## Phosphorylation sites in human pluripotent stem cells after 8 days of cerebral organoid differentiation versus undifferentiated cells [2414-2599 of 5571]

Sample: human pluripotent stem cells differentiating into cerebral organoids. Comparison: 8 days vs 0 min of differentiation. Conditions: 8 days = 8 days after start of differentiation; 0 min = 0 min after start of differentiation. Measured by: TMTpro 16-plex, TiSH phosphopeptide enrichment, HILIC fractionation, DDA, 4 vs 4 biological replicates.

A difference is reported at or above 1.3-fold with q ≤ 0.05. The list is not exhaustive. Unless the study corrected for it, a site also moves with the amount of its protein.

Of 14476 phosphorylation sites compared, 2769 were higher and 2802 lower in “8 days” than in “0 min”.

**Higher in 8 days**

| Gene | Residue | Protein id | Name | Fold | Replicates agreeing |
| --- | --- | --- | --- | --- | --- |
| PLCH1 | S923 | Q4KWH8 | 1-phosphatidylinositol 4,5-bisphosphate phosphodiesterase eta-1 | 1.8x | 4/4 |
| MIB2 | S251 | Q96AX9 | E3 ubiquitin-protein ligase MIB2 | 1.8x | 3/3 |
| BCL9 | S917 | O00512 | B-cell CLL/lymphoma 9 protein | 1.8x | 4/4 |
| FARP1 | T34 | Q9Y4F1 | FERM, RhoGEF and pleckstrin domain-containing protein 1 | 1.8x | 4/4 |
| CACHD1 | S1178 | Q5VU97 | VWFA and cache domain-containing protein 1 | 1.8x | 4/4 |
| KIAA0368 | S1215 | J3KN16 | Proteasome-associated protein ECM29 homolog | 1.8x | 2/2 |
| SSR3 | S105 | Q9UNL2 | Translocon-associated protein subunit gamma | 1.8x | 4/4 |
| TIAM1 | S695 | Q13009 | Rho guanine nucleotide exchange factor TIAM1 | 1.8x | 4/4 |
| HNRNPA0 | S88 | Q13151 | Heterogeneous nuclear ribonucleoprotein A0 | 1.8x | 3/3 |
| ANK3 | S4342 | Q12955 | Ankyrin-3 | 1.8x | 2/2 |
| CDK5 | T17 | Q00535 | Cyclin-dependent kinase 5 | 1.8x | 3/3 |
| PLEC | S4382 | Q15149 | Plectin | 1.8x | 2/2 |
| CLDN12 | S231 | P56749 | Claudin-12 | 1.8x | 4/4 |
| RBM12B | S562 | Q8IXT5 | RNA-binding protein 12B | 1.8x | 4/4 |
| BAZ2B | T1283 | Q9UIF8 | Bromodomain adjacent to zinc finger domain protein 2B | 1.8x | 4/4 |
| FAM219A | S72 | Q8IW50 | Protein FAM219A | 1.8x | 4/4 |
| CEP170 | T487 | Q5SW79 | Centrosomal protein of 170 kDa | 1.8x | 2/2 |
| VGLL4 | S261 | Q14135 | Transcription cofactor vestigial-like protein 4 | 1.8x | 2/2 |
| INVS | S661 | Q9Y283 | Inversin | 1.8x | 2/2 |
| H1-4 | S2 | P10412 | Histone H1.4 | 1.8x | 4/4 |
| RERE | S656 | Q9P2R6 | Arginine-glutamic acid dipeptide repeats protein | 1.8x | 4/4 |
| NCOA5 | T379 | Q9HCD5 | Nuclear receptor coactivator 5 | 1.8x | 2/2 |
| TOP2B | S1413 | Q02880 | DNA topoisomerase 2-beta | 1.8x | 4/4 |
| PLEKHO1 | S227 | Q53GL0 | Pleckstrin homology domain-containing family O member 1 | 1.8x | 4/4 |
| RGS12 | S172 | O14924 | Regulator of G-protein signaling 12 | 1.8x | 3/3 |
| KLF3 | S71 | P57682 | Krueppel-like factor 3 | 1.8x | 4/4 |
| EIF4ENIF1 | S577 | Q9NRA8 | Eukaryotic translation initiation factor 4E transporter | 1.8x | 3/3 |
| APC | S2830 | P25054 | Adenomatous polyposis coli protein | 1.8x | 4/4 |
| TTC33 | S197 | Q6PID6 | Tetratricopeptide repeat protein 33 | 1.8x | 4/4 |
| KIAA1671 | S404 | Q9BY89 | Uncharacterized protein KIAA1671 | 1.8x | 3/3 |
| CDK17 | S180 | Q00537 | Cyclin-dependent kinase 17 | 1.8x | 4/4 |
| RPS6KA3 | S369 | P51812 | Ribosomal protein S6 kinase alpha-3 | 1.8x | 4/4 |
| ODAD4 | S624 | Q96NG3 | Outer dynein arm-docking complex subunit 4 | 1.8x | 2/2 |
| SEPT6 | T418 | B1AMS2 | Septin-6 | 1.8x | 4/4 |
| STX12 | S142 | Q86Y82 | Syntaxin-12 | 1.8x | 4/4 |
| MAP2K6 | T28 | P52564 | Dual specificity mitogen-activated protein kinase kinase 6 | 1.8x | 4/4 |
| PCNX3 | S287 | Q9H6A9 | Pecanex-like protein 3 | 1.8x | 3/3 |
| SENP2 | S333 | Q9HC62 | Sentrin-specific protease 2 | 1.8x | 3/3 |
| TLK2 | S134 | Q86UE8 | Serine/threonine-protein kinase tousled-like 2 | 1.8x | 4/4 |
| PARD3 | S174 | Q8TEW0 | Partitioning defective 3 homolog | 1.8x | 3/3 |
| SIN3A | S1112 | Q96ST3 | Paired amphipathic helix protein Sin3a | 1.8x | 4/4 |
| RAB21 | T200 | Q9UL25 | Ras-related protein Rab-21 | 1.8x | 4/4 |
| FAM171A2 | S446 | A8MVW0 | Protein FAM171A2 | 1.8x | 4/4 |
| PRPSAP2 | S198 | O60256 | Phosphoribosyl pyrophosphate synthase-associated protein 2 | 1.8x | 2/2 |
| RBM15B | S609 | Q8NDT2 | Putative RNA-binding protein 15B | 1.8x | 4/4 |
| ZBTB14 | S132 | O43829 | Zinc finger and BTB domain-containing protein 14 | 1.8x | 4/4 |
| POLI | S502 | Q9UNA4 | DNA polymerase iota | 1.8x | 3/3 |
| BOD1L1 | S635 | Q8NFC6 | Biorientation of chromosomes in cell division protein 1-like 1 | 1.8x | 4/4 |
| SMAP2 | S219 | Q8WU79 | Stromal membrane-associated protein 2 | 1.8x | 3/3 |
| ZNF740 | S44 | Q8NDX6 | Zinc finger protein 740 | 1.8x | 4/4 |
| PUM1 | S709 | Q14671 | Pumilio homolog 1 | 1.8x | 4/4 |
| RSBN1 | T236 | Q5VWQ0 | Round spermatid basic protein 1 | 1.8x | 3/3 |
| ARHGEF11 | S635 | O15085 | Rho guanine nucleotide exchange factor 11 | 1.8x | 2/2 |
| AAK1 | S652 | Q2M2I8 | AP2-associated protein kinase 1 | 1.8x | 3/3 |
| MAP4 | S507 | P27816 | Microtubule-associated protein | 1.8x | 4/4 |
| ATP2B1 | S1178 | P20020 | Plasma membrane calcium-transporting ATPase 1 | 1.8x | 4/4 |
| ADD3 | S650 | Q9UEY8 | Gamma-adducin | 1.8x | 2/2 |
| IWS1 | S333 | Q96ST2 | Protein IWS1 homolog | 1.8x | 2/2 |
| SRSF12 | S146 | Q8WXF0 | Serine/arginine-rich splicing factor 12 | 1.8x | 2/2 |
| EPB41 | S95 | P11171 | Protein 4.1 | 1.8x | 4/4 |
| KIF1C | S1033 | O43896 | Kinesin-like protein KIF1C | 1.8x | 4/4 |
| REPIN1 | S329 | Q9BWE0 | DNA-binding protein REPIN1 | 1.8x | 4/4 |
| VCL | Y822 | P18206 | Vinculin | 1.8x | 3/3 |
| NES | S702 | P48681 | Nestin | 1.8x | 2/2 |
| AKAP8L | S552 | Q9ULX6 | A-kinase anchor protein 8-like | 1.8x | 3/3 |
| PHF6 | S155 | Q8IWS0 | PHD finger protein 6 | 1.8x | 4/4 |
| LARP7 | S298 | Q4G0J3 | La-related protein 7 | 1.8x | 4/4 |
| ADGRL2 | S1430 | O95490 | Adhesion G protein-coupled receptor L2 | 1.8x | 4/4 |
| UNKL | S344 | Q9H9P5 | Putative E3 ubiquitin-protein ligase UNKL | 1.8x | 4/4 |
| EVL | S331 | Q9UI08 | Ena/VASP-like protein | 1.8x | 4/4 |
| SRGAP2 | T429 | O75044 | SLIT-ROBO Rho GTPase-activating protein 2 | 1.8x | 3/3 |
| TAF11 | S7 | Q15544 | Transcription initiation factor TFIID subunit 11 | 1.8x | 4/4 |
| TPI1 | S21 | P60174 | Triosephosphate isomerase | 1.8x | 4/4 |
| MAP1A | S2664 | P78559 | Microtubule-associated protein 1A | 1.8x | 4/4 |
| SLC12A6 | S32 | Q9UHW9 | Solute carrier family 12 member 6 | 1.8x | 3/3 |
| ZBTB14 | S190 | O43829 | Zinc finger and BTB domain-containing protein 14 | 1.8x | 3/3 |
| AKAP13 | T1607 | Q12802 | A-kinase anchor protein 13 | 1.8x | 3/3 |
| METTL3 | S50 | Q86U44 | N(6)-adenosine-methyltransferase catalytic subunit METTL3 | 1.8x | 4/4 |
| CROCC | S1460 | Q5TZA2 | Rootletin | 1.8x | 4/4 |
| SIN3A | S1198 | Q96ST3 | Paired amphipathic helix protein Sin3a | 1.8x | 3/3 |
| PDLIM5 | S111 | Q96HC4 | PDZ and LIM domain protein 5 | 1.8x | 4/4 |
| FAM171A2 | S781 | A8MVW0 | Protein FAM171A2 | 1.8x | 3/3 |
| UHRF1 | S657 | Q96T88 | E3 ubiquitin-protein ligase UHRF1 | 1.8x | 4/4 |
| CENPC | S538 | Q03188 | Centromere protein C | 1.8x | 4/4 |
| C1orf226 | S258 | A1L170 | Uncharacterized protein C1orf226 | 1.8x | 4/4 |
| CTDSPL2 | S28 | Q05D32 | CTD small phosphatase-like protein 2 | 1.8x | 2/2 |
| ZNF318 | S670 | Q5VUA4 | Zinc finger protein 318 | 1.8x | 4/4 |
| TLN2 | T1843 | Q9Y4G6 | Talin-2 | 1.8x | 4/4 |
| PDLIM5 | S360 | Q96HC4 | PDZ and LIM domain protein 5 | 1.8x | 4/4 |
| ABI2 | S196 | Q9NYB9 | Abl interactor 2 | 1.8x | 3/3 |
| ZFC3H1 | S15 | O60293 | Zinc finger C3H1 domain-containing protein | 1.8x | 4/4 |
| KHDRBS1 | S58 | Q07666 | KH domain-containing, RNA-binding, signal transduction-associated protein 1 | 1.8x | 4/4 |
| CHAMP1 | S445 | Q96JM3 | Chromosome alignment-maintaining phosphoprotein 1 | 1.8x | 3/3 |

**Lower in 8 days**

| Gene name | Residue | Accession | Name | Fold | Replicates agreeing |
| --- | --- | --- | --- | --- | --- |
| DPYSL3 | T524 | Q14195 | Dihydropyrimidinase-related protein 3 | 1.7x | 3/3 |
| CLSPN | S83 | Q9HAW4 | Claspin | 1.7x | 4/4 |
| SYAP1 | S313 | Q96A49 | Synapse-associated protein 1 | 1.7x | 4/4 |
| SH3PXD2A | S333 | H0Y507 | SH3 and PX domain-containing protein 2A | 1.7x | 4/4 |
| DYNC1LI2 | S407 | O43237 | Cytoplasmic dynein 1 light intermediate chain 2 | 1.7x | 4/4 |
| NOP58 | T482 | Q9Y2X3 | Nucleolar protein 58 | 1.7x | 4/4 |
| SYN3 | S475 | O14994 | Synapsin-3 | 1.7x | 4/4 |
| WASHC2A | S1114 | Q641Q2 | WASH complex subunit 2A | 1.7x | 3/3 |
| AUTS2 | S1233 | Q8WXX7 | Autism susceptibility gene 2 protein | 1.7x | 4/4 |
| ERCC6L | S810 | Q2NKX8 | DNA excision repair protein ERCC-6-like | 1.7x | 2/2 |
| TMEM209 | S248 | Q96SK2 | Transmembrane protein 209 | 1.7x | 2/2 |
| NIBAN2 | S696 | Q96TA1 | Protein Niban 2 | 1.7x | 3/3 |
| NIFK | T279 | Q9BYG3 | MKI67 FHA domain-interacting nucleolar phosphoprotein | 1.7x | 4/4 |
| TICRR | T1633 | Q7Z2Z1 | Treslin | 1.7x | 4/4 |
| E2F8 | S417 | A0AVK6 | Transcription factor E2F8 | 1.7x | 3/3 |
| NSRP1 | S289 | Q9H0G5 | Nuclear speckle splicing regulatory protein 1 | 1.7x | 3/3 |
| TP53BP1 | S1430 | Q12888 | TP53-binding protein 1 | 1.7x | 4/4 |
| DPYSL3 | S522 | Q14195 | Dihydropyrimidinase-related protein 3 | 1.7x | 4/4 |
| PPP1R13L | S332 | Q8WUF5 | RelA-associated inhibitor | 1.7x | 2/2 |
| PHIP | T1480 | Q8WWQ0 | PH-interacting protein | 1.7x | 4/4 |
| SALL4 | S800 | Q9UJQ4 | Sal-like protein 4 | 1.7x | 3/3 |
| PKN3 | T492 | Q6P5Z2 | Serine/threonine-protein kinase N3 | 1.7x | 2/2 |
| PLEKHA7 | T1023 | Q6IQ23 | Pleckstrin homology domain-containing family A member 7 | 1.7x | 3/3 |
| SH2D3A | S125 | Q9BRG2 | SH2 domain-containing protein 3A | 1.7x | 3/3 |
| LEMD2 | S82 | Q8NC56 | LEM domain-containing protein 2 | 1.7x | 2/2 |
| EIF4H | S24 | Q15056 | Eukaryotic translation initiation factor 4H | 1.7x | 4/4 |
| TOR1AIP1 | S242 | Q5JTV8 | Torsin-1A-interacting protein 1 | 1.7x | 4/4 |
| SMARCD2 | T221 | Q92925 | SWI/SNF-related matrix-associated actin-dependent regulator of chromatin subfamily D member 2 | 1.7x | 2/2 |
| TRIP10 | S482 | Q15642 | Cdc42-interacting protein 4 | 1.7x | 4/4 |
| DEPDC1B | S436 | Q8WUY9 | DEP domain-containing protein 1B | 1.7x | 4/4 |
| MSL3B | S201 | P0C860 | MSL complex subunit 3B | 1.7x | 3/3 |
| SHANK2 | S988 | H7C1X5 | SH3 and multiple ankyrin repeat domains protein 2 | 1.7x | 4/4 |
| RAD18 | S103 | Q9NS91 | E3 ubiquitin-protein ligase RAD18 | 1.7x | 4/4 |
| DPYSL3 | S518 | Q14195 | Dihydropyrimidinase-related protein 3 | 1.7x | 4/4 |
| SET | S7 | Q01105 | Protein SET | 1.7x | 4/4 |
| STXBP4 | S10 | Q6ZWJ1 | Syntaxin-binding protein 4 | 1.7x | 3/3 |
| KMT2A | S279 | Q03164 | Histone-lysine N-methyltransferase 2A | 1.7x | 4/4 |
| PSIP1 | S177 | O75475 | PC4 and SFRS1-interacting protein | 1.7x | 4/4 |
| HECTD1 | S1569 | Q9ULT8 | E3 ubiquitin-protein ligase HECTD1 | 1.7x | 2/2 |
| DCP2 | S329 | Q8IU60 | m7GpppN-mRNA hydrolase | 1.7x | 4/4 |
| NCL | S563 | P19338 | Nucleolin | 1.7x | 4/4 |
| TTF1 | T115 | Q15361 | Transcription termination factor 1 | 1.7x | 4/4 |
| UGP2 | S13 | Q16851 | UTP--glucose-1-phosphate uridylyltransferase | 1.7x | 4/4 |
| DBF4 | S359 | Q9UBU7 | Protein DBF4 homolog A | 1.7x | 4/4 |
| DLGAP1 | T430 | O14490 | Disks large-associated protein 1 | 1.7x | 4/4 |
| GLYR1 | S149 | Q49A26 | Cytokine-like nuclear factor N-PAC | 1.7x | 4/4 |
| LIN28A | S3 | Q9H9Z2 | Protein lin-28 homolog A | 1.7x | 4/4 |
| CLSPN | S839 | Q9HAW4 | Claspin | 1.7x | 2/2 |
| PDS5A | T1208 | Q29RF7 | Sister chromatid cohesion protein PDS5 homolog A | 1.7x | 4/4 |
| BCL6 | S404 | P41182 | B-cell lymphoma 6 protein | 1.7x | 4/4 |
| TGIF2 | S153 | Q9GZN2 | Homeobox protein TGIF2 | 1.7x | 3/3 |
| KIF11 | S7 | P52732 | Kinesin-like protein KIF11 | 1.7x | 3/3 |
| CIC | T1492 | Q96RK0 | Protein capicua homolog | 1.7x | 2/2 |
| GTF2I | T703 | P78347 | General transcription factor II-I | 1.7x | 2/2 |
| USP32 | S1386 | Q8NFA0 | Ubiquitin carboxyl-terminal hydrolase | 1.7x | 2/2 |
| ZNF532 | S298 | Q9HCE3 | Zinc finger protein 532 | 1.7x | 4/4 |
| CBLB | S614 | Q13191 | E3 ubiquitin-protein ligase CBL-B | 1.7x | 3/3 |
| JMJD1C | S875 | A0A1W2PNZ9 | Probable JmjC domain-containing histone demethylation protein 2C | 1.7x | 3/3 |
| RIF1 | S1046 | Q5UIP0 | Telomere-associated protein RIF1 | 1.7x | 4/4 |
| SPEN | S1918 | Q96T58 | Msx2-interacting protein | 1.7x | 4/4 |
| CCNL2 | S427 | Q96S94 | Cyclin-L2 | 1.7x | 4/4 |
| BNC2 | S737 | Q6ZN30 | Zinc finger protein basonuclin-2 | 1.7x | 2/2 |
| ZC3H8 | T121 | A0A0C4DGZ1 | Zinc finger CCCH domain-containing protein 8 | 1.7x | 2/2 |
| CRYBG1 | S185 | Q9Y4K1 | Beta/gamma crystallin domain-containing protein 1 | 1.7x | 4/4 |
| MAP4 | S696 | P27816 | Microtubule-associated protein | 1.7x | 4/4 |
| SLX4 | S287 | Q8IY92 | Structure-specific endonuclease subunit SLX4 | 1.7x | 3/3 |
| MIS18BP1 | S824 | Q6P0N0 | Mis18-binding protein 1 | 1.7x | 2/2 |
| VGF | S420 | O15240 | Neurosecretory protein VGF | 1.7x | 4/4 |
| TFE3 | S568 | P19532 | Transcription factor E3 | 1.7x | 2/2 |
| LIMCH1 | S217 | Q9UPQ0 | LIM and calponin homology domains-containing protein 1 | 1.7x | 4/4 |
| PPP1R13B | S671 | Q96KQ4 | Apoptosis-stimulating of p53 protein 1 | 1.7x | 3/3 |
| SPEN | S2412 | Q96T58 | Msx2-interacting protein | 1.7x | 3/3 |
| NUP35 | S304 | Q8NFH5 | Nucleoporin NUP35 | 1.7x | 2/2 |
| FAM133B | S87 | Q5BKY9 | Protein FAM133B | 1.7x | 2/2 |
| CBL | S900 | P22681 | E3 ubiquitin-protein ligase CBL | 1.7x | 3/3 |
| ANLN | T364 | Q9NQW6 | Anillin | 1.7x | 4/4 |
| MCM4 | S31 | P33991 | DNA replication licensing factor MCM4 | 1.7x | 4/4 |
| DBNL | S275 | Q9UJU6 | Drebrin-like protein | 1.7x | 3/3 |
| HNRNPF | S187 | P52597 | Heterogeneous nuclear ribonucleoprotein F | 1.7x | 4/4 |
| TCOF1 | S328 | Q13428 | Treacle protein | 1.7x | 4/4 |
| WEE1 | Y646 | P30291 | Wee1-like protein kinase | 1.7x | 2/2 |
| SRBD1 | S90 | Q8N5C6 | S1 RNA-binding domain-containing protein 1 | 1.7x | 4/4 |
| ANKRD34B | S139 | A5PLL1 | Ankyrin repeat domain-containing protein 34B | 1.7x | 2/2 |
| RAB34 | S13 | A0A1C7CYW6 | Ras-related protein Rab-34, isoform NARR | 1.7x | 4/4 |
| SHB | S362 | Q15464 | SH2 domain-containing adapter protein B | 1.7x | 3/3 |
| ZMYND8 | S682 | Q9ULU4 | MYND-type zinc finger-containing chromatin reader ZMYND8 | 1.7x | 3/3 |
| PRRC2A | S1089 | P48634 | Protein PRRC2A | 1.7x | 2/2 |
| USP1 | S475 | O94782 | Ubiquitin carboxyl-terminal hydrolase 1 | 1.7x | 4/4 |
| TCOF1 | S153 | Q13428 | Treacle protein | 1.7x | 3/3 |
| MYH9 | T360 | P35579 | Myosin-9 | 1.7x | 2/2 |
| YBX2 | S189 | Q9Y2T7 | Y-box-binding protein 2 | 1.7x | 2/2 |
| OIP5 | S225 | O43482 | Protein Mis18-beta | 1.7x | 3/3 |
| FASTKD2 | S126 | Q9NYY8 | FAST kinase domain-containing protein 2, mitochondrial | 1.7x | 2/2 |